Heterogeneous nuclear ribonucleoprotein L (Hnrnpl), Rattus norvegicus [F1LQ48]

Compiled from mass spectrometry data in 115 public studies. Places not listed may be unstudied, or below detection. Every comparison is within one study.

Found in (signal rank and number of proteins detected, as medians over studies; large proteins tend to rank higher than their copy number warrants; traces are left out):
- thymus | no. 14 of 3800 (1 study)
- INS-1 cells | no. 54 of 5000 (1 study)
- ovary | no. 66 of 2400 (1 study)
- heart primordium | no. 160 of 7200 (1 study)
- R28 cells | no. 140 of 4200 (1 study)
- primitive heart tube | no. 210 of 7100 (1 study)
- neurointermediate lobe of pituitary | no. 280 of 7400 (2 studies, 250 to 300)
- ependymal cells | no. 120 of 1100 (1 study)
- INS-1 832/13 cells | no. 230 of 3200 (1 study)
- medial prefrontal cortex | no. 290 of 4500 (1 study)
- testis | no. 240 of 3000 (4 studies, 200 to 260)
- visual cortex | no. 190 of 1900 (1 study)
- atrial cardiomyocytes | no. 300 of 4400 (1 study)
- spleen | no. 260 of 2600 (1 study)
- retina | no. 120 of 520 (2 studies, 110 to 130)
- medial amygdala | no. 360 of 4500 (1 study)
- oligodendrocyte precursor cells | no. 320 of 3400 (1 study)
- RCS cells | no. 320 of 3400 (1 study)
- INS-1E cells | no. 440 of 6300 (2 studies, 420 to 470)
- bone marrow mesenchymal stromal cells | no. 500 of 7300 (1 study)
- colon | no. 250 of 1800 (1 study)
- astrocytes | no. 280 of 2200 (2 studies, 210 to 360)
- lung | no. 450 of 5100 (3 studies, 400 to 500)
- cardiomyocyte-neuron co-culture | no. 320 of 2500 (1 study)
- heart ventricle | no. 320 of 2100 (1 study)
- cortical neurons | no. 410 of 3300 (2 studies, 73 to 740)
- cerebellum molecular layer | no. 520 of 5100 (1 study)
- right atrium | no. 580 of 5700 (1 study)
- hippocampus | no. 510 of 4200 (10 studies, middle half 450 to 590)
- brain | no. 460 of 3300 (8 studies, middle half 360 to 670)
- nucleus accumbens | no. 620 of 5900 (2 studies, 500 to 750)
- neocortex | no. 490 of 3300 (1 study)
- glomerulus | no. 680 of 6200 (1 study)
- submandibular gland | no. 600 of 4700 (1 study)
- left atrium | no. 670 of 5600 (1 study)
- C6 cells | no. 300 of 1100 (2 studies, 200 to 400)
- frontal cortex | no. 720 of 5800 (2 studies, 210 to 1200)
- NR8383 cells | no. 580 of 3600 (2 studies, 380 to 770)
- kidney | no. 630 of 4000 (6 studies, 590 to 840)
- cardiomyocytes | no. 600 of 3500 (4 studies, 260 to 2000)
- cultured neuronal cells | no. 820 of 6300 (1 study)
- left ventricle | no. 770 of 5400 (1 study)
- right ventricle | no. 770 of 5300 (1 study)
- cochlea | no. 500 of 2000 (1 study)
- kidney tubules | no. 870 of 5900 (1 study)
- prostate | no. 700 of 3900 (1 study)
- trigeminal ganglion | no. 820 of 4800 (1 study)
- cerebral cortex | no. 750 of 3900 (1 study)
- periodontal ligament | no. 300 of 600 (1 study)
- skin | no. 340 of 780 (1 study)
- cerebellar white matter | no. 880 of 4900 (1 study)
- spinal cord | no. 970 of 5500 (4 studies, 400 to 1600)
- liver | no. 720 of 3000 (14 studies, middle half 670 to 840)
- heart left ventricle | no. 770 of 3300 (4 studies, 670 to 1300)
- lateral septum | no. 830 of 3800 (1 study)
- skeletal muscle | no. 790 of 2600 (2 studies, 710 to 860)
- spinal dorsal horn | no. 660 of 1700 (1 study)
- heart | no. 800 of 2100 (13 studies, middle half 670 to 950)
- PC12 cells | no. 1100 of 3600 (3 studies, 260 to 1300)
- muscle | no. 760 of 1400 (1 study)
- bronchoalveolar lavage fluid | no. 680 of 1100 (1 study)
- plantaris muscle | no. 720 of 1100 (1 study)
- primary hepatocytes | no. 1000 of 2200 (1 study)
- biotube graft | no. 990 of 1600 (1 study)
- cardiac fibroblasts | no. 1700 of 2800 (1 study)

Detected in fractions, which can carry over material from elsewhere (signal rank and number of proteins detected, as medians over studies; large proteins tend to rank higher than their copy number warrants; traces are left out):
- forebrain, nucleus | no. 8 of 850 (1 study)
- INS-1E cells, nucleus | no. 150 of 9300 (1 study)
- spermatids, manchette | no. 63 of 1700 (1 study)
- cardiomyocytes, membranes and myofilaments | no. 120 of 1500 (1 study)
- cultured neurons, membranes | no. 200 of 2300 (1 study)
- L6 myoblasts, membranes | no. 360 of 6200 (1 study)
- INS-1E cells, membranes | no. 600 of 9300 (1 study)
- hippocampus, synaptoneurosomes | no. 380 of 3800 (1 study)
- PC12 cells, culture medium | no. 260 of 1600 (2 studies, 160 to 360)
- liver, microsomes | no. 580 of 5400 (1 study)
- outer renal cortex, depleted of abundant proteins | no. 350 of 1500 (1 study)
- juxtamedullary renal cortex, depleted of abundant proteins | no. 360 of 1500 (1 study)
- brain, synaptic vesicles | no. 640 of 3200 (1 study)
- cultured neuronal cells, culture medium | no. 640 of 2900 (1 study)
- frontal cortex, synaptosomes | no. 1400 of 6700 (1 study)

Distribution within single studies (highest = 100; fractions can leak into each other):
- testis 100, spleen 98, lung 55, kidney 49, down to skeletal muscle 20
- testis 100, lung 50, kidney 45, skeletal muscle 28
- testis 100, brain 61, kidney 47, liver 40
- fractions of INS-1E cells: nucleus 100, whole 17, membranes 15, cytoplasm 2

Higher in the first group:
- myocardial infarction vs sham operation, 15 days after operation [heart tissue of rats]: 1.7-fold (n=3)
- 3 days of differentiation vs undifferentiated myoblasts [membrane-enriched fraction of rat L6 myoblast cell line differentiated into myotubes]: 1.3-fold (n=3)
- 7-day myotubes vs undifferentiated myoblasts [membrane-enriched fraction of rat L6 myoblast cell line differentiated into myotubes]: 1.4-fold (n=3)
- ATG5 knockout vs wild type [rat PC12 cells (total cell lysate)]: 2.4-fold (n=3)

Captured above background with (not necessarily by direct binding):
- PDE3A1-mCherry pull-down vs mCherry alone [RFP-Trap pull-downs from neonatal rat ventricular myocytes]: quantified only in PDE3A1 bait (n=3)

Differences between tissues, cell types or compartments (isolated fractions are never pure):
- brain vs liver [Rattus norvegicus]: 1.5-fold higher (n=3)
- C6 glioma cells vs astrocytes [Rattus norvegicus]: 1.7-fold higher (n=11)
- cytoplasm vs total lysate [Rattus norvegicus INS-1E cells]: 9.7-fold lower (n=3)
- nucleus vs total lysate [Rattus norvegicus INS-1E cells]: 5.5-fold higher (n=3)
- skeletal muscle vs liver, both fresh frozen [Rattus norvegicus]: 1.7-fold lower (n=4)
- testis vs liver, both fresh frozen [Rattus norvegicus]: 3.1-fold higher (n=4)
- testis vs kidney [Rattus norvegicus]: 2.3-fold higher (n=4)
- testis vs liver [Rattus norvegicus]: 2.4-fold higher (n=3)